**Pseudomonas aeruginosa PA5335 YicC family protein [Q9HTM3]**

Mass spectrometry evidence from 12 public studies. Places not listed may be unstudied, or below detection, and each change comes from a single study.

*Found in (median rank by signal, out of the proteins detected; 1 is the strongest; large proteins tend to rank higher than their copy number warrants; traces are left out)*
  cultured cells (Pseudomonas aeruginosa with Pseudomonas phage phiKZ)	rank 420 of 3000 (2 studies, 300 to 550)
  cultured cells (Pseudomonas aeruginosa with Pseudomonas phage WCHPA-P1)	rank 780 of 3400 (1 study)
  cultured cells	rank 1000 of 2800 (10 studies, middle half 810 to 1300)
  intracellular in epithelial cells (Pseudomonas aeruginosa with Homo sapiens)	rank 2100 of 4200 (1 study)

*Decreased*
  Pseudomonas aeruginosa clinical isolate LESB58 grown in cation-adjusted Mueller-Hinton broth | carbenicillin (4 h) vs untreated 4 h control | 2.7× (n=4)